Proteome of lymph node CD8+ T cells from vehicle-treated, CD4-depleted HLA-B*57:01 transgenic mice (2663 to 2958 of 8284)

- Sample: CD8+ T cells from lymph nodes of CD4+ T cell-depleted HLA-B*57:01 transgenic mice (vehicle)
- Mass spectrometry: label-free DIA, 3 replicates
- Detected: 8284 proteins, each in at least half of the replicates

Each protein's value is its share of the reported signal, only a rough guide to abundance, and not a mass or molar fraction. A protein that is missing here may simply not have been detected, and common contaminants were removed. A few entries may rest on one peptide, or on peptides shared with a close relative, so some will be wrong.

| Gene name | Protein id | Protein name | Share (ppm) |
| --- | --- | --- | --- |
| Smad4 | P97471 | Mothers against decapentaplegic homolog 4 | 23 |
| Tp53bp1 | P70399 | TP53-binding protein 1 | 23 |
| Akap8l | Q9R0L7 | A-kinase anchor protein 8-like | 23 |
| Eipr1 | Q8K0G5 | EARP and GARP complex-interacting protein 1 | 23 |
| Rbm26 | Q6NZN0 | RNA-binding protein 26 | 23 |
| Mpc2 | Q9D023 | Mitochondrial pyruvate carrier 2 | 23 |
| Arrdc1 | Q99KN1 | Arrestin domain-containing protein 1 | 23 |
| Dido1 | Q8C9B9 | Death-inducer obliterator 1 | 23 |
| Znf638 | Q61464 | Zinc finger protein 638 | 23 |
| Ilvbl | Q8BU33 | 2-hydroxyacyl-CoA lyase 2 | 23 |
| Mthfs | Q9D110 | 5-formyltetrahydrofolate cyclo-ligase | 23 |
| Wtap | Q9ER69 | Pre-mRNA-splicing regulator WTAP | 23 |
| Xpo5 | Q924C1 | Exportin-5 | 23 |
| Nqo2 | Q9JI75 | Ribosyldihydronicotinamide dehydrogenase [quinone] | 23 |
| Kpna1 | Q60960 | Importin subunit alpha-5 | 23 |
| Ptcd3 | Q14C51 | Small ribosomal subunit protein mS39 | 23 |
| Plek | Q9JHK5 | Pleckstrin | 23 |
| Mrpl41 | Q9CQN7 | Large ribosomal subunit protein mL41 | 23 |
| Hvcn1 | Q3U2S8 | Voltage-gated hydrogen channel 1 | 23 |
| Grwd1 | Q810D6 | Glutamate-rich WD repeat-containing protein 1 | 23 |
| Eif3m | Q99JX4 | Eukaryotic translation initiation factor 3 subunit M | 23 |
| Sh2d2a | Q9QXK9 | SH2 domain-containing protein 2A | 23 |
| Armt1 | A6H630 | Damage-control phosphatase ARMT1 | 23 |
| Dtx3l | Q3UIR3 | E3 ubiquitin-protein ligase DTX3L | 23 |
| Espl1 | P60330 | Separin | 23 |
| Inpp5b | Q8K337 | Type II inositol 1,4,5-trisphosphate 5-phosphatase | 23 |
| Iws1 | Q8C1D8 | Protein IWS1 homolog | 23 |
| Stx4 | P70452 | Syntaxin-4 | 23 |
| Bckdk | O55028 | Branched-chain alpha-ketoacid dehydrogenase kinase | 23 |
| Rftn1 | Q6A0D4 | Raftlin | 23 |
| Trmt6 | Q8CE96 | tRNA (adenine(58)-N(1))-methyltransferase non-catalytic subunit TRM6 | 23 |
| Abcf3 | Q8K268 | ATP-binding cassette sub-family F member 3 | 23 |
| Hdac4 | Q6NZM9 | Histone deacetylase 4 | 23 |
| Rnaset2a/Rnaset2b | C0HKG5 | Ribonuclease T2-A | 23 |
| Vipas39 | Q8BGQ1 | Spermatogenesis-defective protein 39 homolog | 23 |
| Irf2bp2 | E9Q1P8 | Interferon regulatory factor 2-binding protein 2 | 23 |
| Acbd3 | Q8BMP6 | Golgi resident protein GCP60 | 23 |
| Reep5 | Q60870 | Receptor expression-enhancing protein 5 | 23 |
| Taf2 | Q8C176 | Transcription initiation factor TFIID subunit 2 | 23 |
| Mrpl27 | Q99N92 | Large ribosomal subunit protein bL27m | 23 |
| Lactb | Q9EP89 | Serine beta-lactamase-like protein LACTB, mitochondrial | 23 |
| Tdp1 | Q8BJ37 | Tyrosyl-DNA phosphodiesterase 1 | 23 |
| Ep300 | B2RWS6 | Histone acetyltransferase p300 | 23 |
| Numb | Q9QZS3 | Protein numb homolog | 23 |
| Tmed2 | Q9R0Q3 | Transmembrane emp24 domain-containing protein 2 | 23 |
| Nle1 | Q8VEJ4 | Notchless protein homolog 1 | 23 |
| Vps13a | Q5H8C4 | Intermembrane lipid transfer protein VPS13A | 23 |
| Fto | Q8BGW1 | Alpha-ketoglutarate-dependent dioxygenase FTO | 23 |
| Svil | Q8K4L3 | Supervillin | 23 |
| Timm50 | Q9D880 | Mitochondrial import inner membrane translocase subunit TIM50 | 23 |
| Fxn | O35943 | Frataxin, mitochondrial | 23 |
| Mat2a | Q3THS6 | S-adenosylmethionine synthase isoform type-2 | 23 |
| Rps19bp1 | Q8C6B9 | Active regulator of SIRT1 | 23 |
| Nop9 | Q8BMC4 | Nucleolar protein 9 | 23 |
| Cops7a | Q9CZ04 | COP9 signalosome complex subunit 7a | 23 |
| Prkag1 | O54950 | 5'-AMP-activated protein kinase subunit gamma-1 | 23 |
| Ptp4a1 | Q63739 | Protein tyrosine phosphatase type IVA 1 | 23 |
| Fkbp15 | Q6P9Q6 | FK506-binding protein 15 | 23 |
| Wdr76 | A6PWY4 | WD repeat-containing protein 76 | 23 |
| Nudcd3 | Q8R1N4 | NudC domain-containing protein 3 | 23 |
| Fhod1 | Q6P9Q4 | FH1/FH2 domain-containing protein 1 | 23 |
| Nudt2 | P56380 | Bis(5'-nucleosyl)-tetraphosphatase [asymmetrical] | 23 |
| Eef1e1 | Q9D1M4 | Eukaryotic translation elongation factor 1 epsilon-1 | 23 |
| Hgs | Q99LI8 | Hepatocyte growth factor-regulated tyrosine kinase substrate | 23 |
| Atrip | Q8BMG1 | ATR-interacting protein | 23 |
| Clpx | Q9JHS4 | ATP-dependent clpX-like chaperone, mitochondrial | 23 |
| Cmc4 | Q61908 | Cx9C motif-containing protein 4 | 22 |
| Phf8 | Q80TJ7 | Histone lysine demethylase PHF8 | 22 |
| Znf654 | Q9DAU9 | Zinc finger protein 654 | 22 |
| Ddx3y | Q62095 | ATP-dependent RNA helicase DDX3Y | 22 |
| Pno1 | Q9CPS7 | RNA-binding protein PNO1 | 22 |
| Mef2d | Q63943 | Myocyte-specific enhancer factor 2D | 22 |
| Dap3 | Q9ER88 | Small ribosomal subunit protein mS29 | 22 |
| Strn4 | P58404 | Striatin-4 | 22 |
| Sacs | Q9JLC8 | Sacsin | 22 |
| Mcmbp | Q8R3C0 | Mini-chromosome maintenance complex-binding protein | 22 |
| Faim | Q9WUD8 | Fas apoptotic inhibitory molecule 1 | 22 |
| Pdcl3 | Q8BVF2 | Phosducin-like protein 3 | 22 |
| Dcun1d1 | Q9QZ73 | DCN1-like protein 1 | 22 |
| Commd3 | Q63829 | COMM domain-containing protein 3 | 22 |
| Idua | P48441 | Alpha-L-iduronidase | 22 |
| Psmg4 | P0C7N9 | Proteasome assembly chaperone 4 | 22 |
| Mtch1 | Q791T5 | Mitochondrial carrier homolog 1 | 22 |
| Memo1 | Q91VH6 | Protein MEMO1 | 22 |
| Lmf2 | Q8C3X8 | Lipase maturation factor 2 | 22 |
| Gmeb1 | Q9JL60 | Glucocorticoid modulatory element-binding protein 1 | 22 |
| Sntb1 | Q99L88 | Beta-1-syntrophin | 22 |
| Ccnt1 | Q9QWV9 | Cyclin-T1 | 22 |
| Ppp1r2 | Q9DCL8 | Protein phosphatase inhibitor 2 | 22 |
| Ezh1 | P70351 | Histone-lysine N-methyltransferase EZH1 | 22 |
| Gnas | P63094 | Guanine nucleotide-binding protein G(s) subunit alpha isoforms short | 22 |
| Rbm19 | Q8R3C6 | Probable RNA-binding protein 19 | 22 |
| Pacsin1 | Q61644 | Protein kinase C and casein kinase substrate in neurons protein 1 | 22 |
| Eny2 | Q9JIX0 | Transcription and mRNA export factor ENY2 | 22 |
| Psmg2 | Q9EST4 | Proteasome assembly chaperone 2 | 22 |
| Srek1 | Q8BZX4 | Splicing regulatory glutamine/lysine-rich protein 1 | 22 |
| Steep1 | Q8VDP2 | STING ER exit protein | 22 |
| Reps1 | O54916 | RalBP1-associated Eps domain-containing protein 1 | 22 |
| Setd2 | E9Q5F9 | Histone-lysine N-methyltransferase SETD2 | 22 |
| Wdr55 | Q9CX97 | WD repeat-containing protein 55 | 22 |
| Xiap | Q60989 | E3 ubiquitin-protein ligase XIAP | 22 |
| Fmo5 | P97872 | Flavin-containing monooxygenase 5 | 22 |
| Vamp2 | P63044 | Vesicle-associated membrane protein 2 | 22 |
| Med17 | Q8VCD5 | Mediator of RNA polymerase II transcription subunit 17 | 22 |
| Vps33b | P59016 | Vacuolar protein sorting-associated protein 33B | 22 |
| Qtrt1 | Q9JMA2 | Queuine tRNA-ribosyltransferase catalytic subunit 1 | 22 |
| Rgp1 | Q8BHT7 | RAB6A-GEF complex partner protein 2 | 22 |
| Mafk | Q61827 | Transcription factor MafK | 22 |
| Wapl | Q65Z40 | Wings apart-like protein homolog | 22 |
| Eci2 | Q9WUR2 | Enoyl-CoA delta isomerase 2 | 22 |
| Champ1 | Q8K327 | Chromosome alignment-maintaining phosphoprotein 1 | 22 |
| Cbx8 | Q9QXV1 | Chromobox protein homolog 8 | 22 |
| Mnat1 | P51949 | CDK-activating kinase assembly factor MAT1 | 22 |
| Rabepk | Q8VCH5 | Rab9 effector protein with kelch motifs | 22 |
| Engase | Q8BX80 | Cytosolic endo-beta-N-acetylglucosaminidase | 22 |
| Mthfd2 | P18155 | Bifunctional methylenetetrahydrofolate dehydrogenase/cyclohydrolase, mitochondrial | 22 |
| Abca9 | Q8K449 | ATP-binding cassette sub-family A member 9 | 22 |
| Fyco1 | Q8VDC1 | FYVE and coiled-coil domain-containing protein 1 | 22 |
| Map4k4 | P97820 | Mitogen-activated protein kinase kinase kinase kinase 4 | 22 |
| Rbm5 | Q91YE7 | RNA-binding protein 5 | 22 |
| Prmt3 | Q922H1 | Protein arginine N-methyltransferase 3 | 22 |
| Mpp1 | P70290 | 55 kDa erythrocyte membrane protein | 22 |
| Rabgef1 | Q9JM13 | Rab5 GDP/GTP exchange factor | 22 |
| Polr1g | Q76KJ5 | DNA-directed RNA polymerase I subunit RPA34 | 22 |
| Snrnp27 | Q8K194 | U4/U6.U5 small nuclear ribonucleoprotein 27 kDa protein | 22 |
| Ndufaf3 | Q9JKL4 | NADH dehydrogenase [ubiquinone] 1 alpha subcomplex assembly factor 3 | 22 |
| Nif3l1 | Q9EQ80 | NIF3-like protein 1 | 22 |
| Nab2 | Q61127 | NGFI-A-binding protein 2 | 22 |
| Mob1b/Mob1a | Q8BPB0 | MOB kinase activator 1B | 22 |
| Fbxo38 | Q8BMI0 | F-box only protein 38 | 22 |
| Sh2d3c | Q9QZS8 | SH2 domain-containing protein 3C | 22 |
| Poldip2 | Q91VA6 | Polymerase delta-interacting protein 2 | 22 |
| Dnajc1 | Q61712 | DnaJ homolog subfamily C member 1 | 22 |
| Gemin6 | Q9CX53 | Gem-associated protein 6 | 22 |
| Dynlt1 | P51807 | Dynein light chain Tctex-type 1 | 22 |
| Psmb10 | O35955 | Proteasome subunit beta type-10 | 22 |
| Riox1 | Q9JJF3 | Ribosomal oxygenase 1 | 22 |
| Dok1 | P97465 | Docking protein 1 | 22 |
| Surf2 | P09926 | Surfeit locus protein 2 | 22 |
| Rragc | Q99K70 | Ras-related GTP-binding protein C | 22 |
| Mrps31 | Q61733 | Small ribosomal subunit protein mS31 | 22 |
| Usp8 | Q80U87 | Ubiquitin carboxyl-terminal hydrolase 8 | 21 |
| Glul | P15105 | Glutamine synthetase | 21 |
| Itgae | Q60677 | Integrin alpha-E | 21 |
| Psd4 | Q8BLR5 | PH and SEC7 domain-containing protein 4 | 21 |
| Bcl10 | Q9Z0H7 | B-cell lymphoma/leukemia 10 | 21 |
| Xdh | Q00519 | Xanthine dehydrogenase/oxidase | 21 |
| Hars2 | Q99KK9 | Histidine--tRNA ligase, mitochondrial | 21 |
| Irf9 | Q61179 | Interferon regulatory factor 9 | 21 |
| Atp6v1g1 | Q9CR51 | V-type proton ATPase subunit G 1 | 21 |
| Scamp4 | Q9JKV5 | Secretory carrier-associated membrane protein 4 | 21 |
| Chd8 | Q09XV5 | Chromodomain-helicase-DNA-binding protein 8 | 21 |
| Lamtor3 | O88653 | Ragulator complex protein LAMTOR3 | 21 |
| Camk1d | Q8BW96 | Calcium/calmodulin-dependent protein kinase type 1D | 21 |
| Wrnip1 | Q91XU0 | ATPase WRNIP1 | 21 |
| Men1 | O88559 | Menin | 21 |
| Trim12a | Q99PQ1 | Tripartite motif-containing protein 12A | 21 |
| Lgals8 | Q9JL15 | Galectin-8 | 21 |
| Tma16 | Q9CR02 | Translation machinery-associated protein 16 | 21 |
| Sike1 | Q9CPR7 | Suppressor of IKBKE 1 | 21 |
| Atxn10 | P28658 | Ataxin-10 | 21 |
| Papola | Q61183 | Poly(A) polymerase alpha | 21 |
| Timm29 | Q8BGX2 | Mitochondrial import inner membrane translocase subunit Tim29 | 21 |
| Carm1 | Q9WVG6 | Histone-arginine methyltransferase CARM1 | 21 |
| Mrpl10 | Q3TBW2 | Large ribosomal subunit protein uL10m | 21 |
| Znf622 | Q91VY9 | Cytoplasmic 60S subunit biogenesis factor ZNF622 | 21 |
| Leng8 | Q8CBY3 | Leukocyte receptor cluster member 8 homolog | 21 |
| Brat1 | Q8C3R1 | Integrator complex assembly factor BRAT1 | 21 |
| Suds3 | Q8BR65 | Sin3 histone deacetylase corepressor complex component SDS3 | 21 |
| Lamp1 | P11438 | Lysosome-associated membrane glycoprotein 1 | 21 |
| Spcs1 | Q9D958 | Signal peptidase complex subunit 1 | 21 |
| Ptp4a2 | O70274 | Protein tyrosine phosphatase type IVA 2 | 21 |
| Tbc1d8b | A3KGB4 | TBC1 domain family member 8B | 21 |
| Abcd1 | P48410 | ATP-binding cassette sub-family D member 1 | 21 |
| Ercc2 | O08811 | General transcription and DNA repair factor IIH helicase subunit XPD | 21 |
| Crocc | Q8CJ40 | Rootletin | 21 |
| Cox17 | P56394 | Cytochrome c oxidase copper chaperone | 21 |
| Mrpl32 | Q9DCI9 | Large ribosomal subunit protein bL32m | 21 |
| Nfya | P23708 | Nuclear transcription factor Y subunit alpha | 21 |
| Abt1 | Q9QYL7 | Activator of basal transcription 1 | 21 |
| Xpnpep3 | B7ZMP1 | Xaa-Pro aminopeptidase 3 | 21 |
| Arl6ip1 | Q9JKW0 | ADP-ribosylation factor-like protein 6-interacting protein 1 | 21 |
| Crot | Q9DC50 | Peroxisomal carnitine O-octanoyltransferase | 21 |
| Gsk3a | Q2NL51 | Glycogen synthase kinase-3 alpha | 21 |
| Hikeshi | Q9DD02 | Protein Hikeshi | 21 |
| Tnip1 | Q9WUU8 | TNFAIP3-interacting protein 1 | 21 |
| Nt5c3a | Q9D020 | Cytosolic 5'-nucleotidase 3A | 21 |
| Cmpk2 | Q3U5Q7 | UMP-CMP kinase 2, mitochondrial | 21 |
| Nelfa | Q8BG30 | Negative elongation factor A | 21 |
| Myh10 | Q61879 | Myosin-10 | 21 |
| Tbcel | Q8C5W3 | Tubulin-specific chaperone cofactor E-like protein | 21 |
| Kin | Q8K339 | DNA/RNA-binding protein KIN17 | 21 |
| Man2c1 | Q91W89 | Alpha-mannosidase 2C1 | 21 |
| Vmp1 | Q99KU0 | Vacuole membrane protein 1 | 21 |
| Txnl4a | P83877 | Thioredoxin-like protein 4A | 21 |
| Eci1 | P42125 | Enoyl-CoA delta isomerase 1, mitochondrial | 21 |
| Alyref | O08583 | THO complex subunit 4 | 21 |
| Isoc1 | Q91V64 | Isochorismatase domain-containing protein 1 | 21 |
| Nudcd1 | Q6PIP5 | NudC domain-containing protein 1 | 21 |
| Rin3 | P59729 | Ras and Rab interactor 3 | 21 |
| Trafd1 | Q3UDK1 | TRAF-type zinc finger domain-containing protein 1 | 21 |
| Scamp2 | Q9ERN0 | Secretory carrier-associated membrane protein 2 | 21 |
| Dynlrb1 | P62627 | Dynein light chain roadblock-type 1 | 21 |
| Pus7 | Q91VU7 | Pseudouridylate synthase 7 homolog | 21 |
| Ncor1 | Q60974 | Nuclear receptor corepressor 1 | 21 |
| Tm6sf1 | P58749 | Transmembrane 6 superfamily member 1 | 21 |
| Ckb | Q04447 | Creatine kinase B-type | 21 |
| Tprkb | Q8QZZ7 | EKC/KEOPS complex subunit Tprkb | 21 |
| Rtf2 | Q99K95 | Replication termination factor 2 | 21 |
| Vamp5 | Q9Z2P8 | Vesicle-associated membrane protein 5 | 21 |
| Slc25a25 | A2ASZ8 | Mitochondrial adenyl nucleotide antiporter SLC25A25 | 21 |
| Syf2 | Q9D198 | Pre-mRNA-splicing factor SYF2 | 21 |
| Dnajb2 | Q9QYI5 | DnaJ homolog subfamily B member 2 | 21 |
| Slc11a2 | P49282 | Natural resistance-associated macrophage protein 2 | 21 |
| Ighm | P01872 | Immunoglobulin heavy constant mu | 21 |
| Lyst | P97412 | Lysosomal-trafficking regulator | 21 |
| As3mt | Q91WU5 | Arsenite methyltransferase | 21 |
| Usp48 | Q3V0C5 | Ubiquitin carboxyl-terminal hydrolase 48 | 21 |
| Uqcc3 | Q8K2T4 | Ubiquinol-cytochrome-c reductase complex assembly factor 3 | 21 |
| Uck1 | P52623 | Uridine-cytidine kinase 1 | 21 |
| Papss1 | Q60967 | Bifunctional 3'-phosphoadenosine 5'-phosphosulfate synthase 1 | 21 |
| Clk3 | O35492 | Dual specificity protein kinase CLK3 | 21 |
| Dnajc2 | P54103 | DnaJ homolog subfamily C member 2 | 21 |
| Tubgcp2 | Q921G8 | Gamma-tubulin complex component 2 | 21 |
| Lbh | Q9CX60 | Protein LBH | 21 |
| Sp2 | Q9D2H6 | Transcription factor Sp2 | 21 |
| Eri1 | Q7TMF2 | 3'-5' exoribonuclease 1 | 21 |
| Manba | Q8K2I4 | Beta-mannosidase | 21 |
| Eif2b2 | Q99LD9 | Translation initiation factor eIF2B subunit beta | 21 |
| Cdk13 | Q69ZA1 | Cyclin-dependent kinase 13 | 21 |
| Dhrs4 | Q99LB2 | Dehydrogenase/reductase SDR family member 4 | 21 |
| Igkc | P01837 | Immunoglobulin kappa constant | 21 |
| Pogz | Q8BZH4 | Pogo transposable element with ZNF domain | 21 |
| Naa25 | Q8BWZ3 | N-alpha-acetyltransferase 25, NatB auxiliary subunit | 21 |
| Tprg1l | Q9DBS2 | Tumor protein p63-regulated gene 1-like protein | 21 |
| Tnik | P83510 | Traf2 and NCK-interacting protein kinase | 21 |
| Rbms1 | Q91W59 | RNA-binding motif, single-stranded-interacting protein 1 | 21 |
| Eif4g3 | Q80XI3 | Eukaryotic translation initiation factor 4 gamma 3 | 21 |
| Smim20 | D3Z7Q2 | Small integral membrane protein 20 | 21 |
| Keap1 | Q9Z2X8 | Kelch-like ECH-associated protein 1 | 21 |
| Snip1 | Q8BIZ6 | Smad nuclear-interacting protein 1 | 20 |
| Gtf2a1 | Q99PM3 | Transcription initiation factor IIA subunit 1 | 20 |
| Tbc1d15 | Q9CXF4 | TBC1 domain family member 15 | 20 |
| Timm23 | Q9WTQ8 | Mitochondrial import inner membrane translocase subunit Tim23 | 20 |
| Mrrf | Q9D6S7 | Ribosome-recycling factor, mitochondrial | 20 |
| Sema4a | Q62178 | Semaphorin-4A | 20 |
| Rasal1 | Q9Z268 | RasGAP-activating-like protein 1 | 20 |
| Dhx30 | Q99PU8 | ATP-dependent RNA helicase DHX30 | 20 |
| Cog5 | Q8C0L8 | Conserved oligomeric Golgi complex subunit 5 | 20 |
| Il18r1 | Q61098 | Interleukin-18 receptor 1 | 20 |
| Bcat2 | O35855 | Branched-chain-amino-acid aminotransferase, mitochondrial | 20 |
| Atp5mc2/Atp5mc3/Atp5mc1 | P56383 | ATP synthase F(0) complex subunit C2, mitochondrial | 20 |
| E2f4 | Q8R0K9 | Transcription factor E2F4 | 20 |
| Sqor | Q9R112 | Sulfide:quinone oxidoreductase, mitochondrial | 20 |
| Tmem19 | Q91W52 | Transmembrane protein 19 | 20 |
| Gtf2h3 | Q8VD76 | General transcription factor IIH subunit 3 | 20 |
| Fah | P35505 | Fumarylacetoacetase | 20 |
| Igf2r | Q07113 | Cation-independent mannose-6-phosphate receptor | 20 |
| Erbin | Q80TH2 | Erbin | 20 |
| Neil1 | Q8K4Q6 | Endonuclease 8-like 1 | 20 |
| Pxk | Q8BX57 | PX domain-containing protein kinase-like protein | 20 |
| Zc3h4 | Q6ZPZ3 | Zinc finger CCCH domain-containing protein 4 | 20 |
| Znf740 | Q6NZQ6 | Zinc finger protein 740 | 20 |
| Rpap3 | Q9D706 | RNA polymerase II-associated protein 3 | 20 |
| Tox4 | Q8BU11 | TOX high mobility group box family member 4 | 20 |
| Rprd2 | Q6NXI6 | Regulation of nuclear pre-mRNA domain-containing protein 2 | 20 |
| Chp1 | P61022 | Calcineurin B homologous protein 1 | 20 |
| Trim14 | Q8BVW3 | Tripartite motif-containing protein 14 | 20 |
| Bola3 | Q8CEI1 | BolA-like protein 3 | 20 |
| Ints10 | Q8K2A7 | Integrator complex subunit 10 | 20 |
| Pum1 | Q80U78 | Pumilio homolog 1 | 20 |
| Rhot2 | Q8JZN7 | Mitochondrial Rho GTPase 2 | 20 |
| Mau2 | Q9D2X5 | MAU2 chromatid cohesion factor homolog | 20 |
| Htatip2 | Q9Z2G9 | Protein HTATIP2 | 20 |
| Ubr5 | Q80TP3 | E3 ubiquitin-protein ligase UBR5 | 20 |
| Med14 | A2ABV5 | Mediator of RNA polymerase II transcription subunit 14 | 20 |
| Rsrc2 | A2RTL5 | Arginine/serine-rich coiled-coil protein 2 | 20 |
| Tnfaip8 | Q921Z5 | Tumor necrosis factor alpha-induced protein 8 | 20 |
| Isg20 | Q9JL16 | Interferon-stimulated gene 20 kDa protein | 20 |
| Hspbp1 | Q99P31 | Hsp70-binding protein 1 | 20 |
| Heatr3 | Q8BQM4 | HEAT repeat-containing protein 3 | 20 |
| Irf3 | P70671 | Interferon regulatory factor 3 | 20 |
| Eif1ad | Q3THJ3 | Probable RNA-binding protein EIF1AD | 20 |
| Rab5a | Q9CQD1 | Ras-related protein Rab-5A | 20 |
| Ubl4a | P21126 | Ubiquitin-like protein 4A | 20 |
| Txndc9 | Q9CQ79 | Thioredoxin domain-containing protein 9 | 20 |
| Wasf2 | Q8BH43 | Actin-binding protein WASF2 | 20 |
| Ntpcr | Q9CQA9 | Cancer-related nucleoside-triphosphatase homolog | 20 |
| Med15 | Q924H2 | Mediator of RNA polymerase II transcription subunit 15 | 20 |
| Klc1 | O88447 | Kinesin light chain 1 | 20 |
| Ssu72 | Q9CY97 | RNA polymerase II subunit A C-terminal domain phosphatase SSU72 | 20 |
| Ogg1 | O08760 | N-glycosylase/DNA lyase | 20 |
| Qtrt2 | B8ZXI1 | Queuine tRNA-ribosyltransferase accessory subunit 2 | 20 |
| Elmo2 | Q8BHL5 | Engulfment and cell motility protein 2 | 20 |
| Tbc1d9b | Q5SVR0 | TBC1 domain family member 9B | 20 |
| Ccdc90b | Q8C3X2 | Coiled-coil domain-containing protein 90B, mitochondrial | 20 |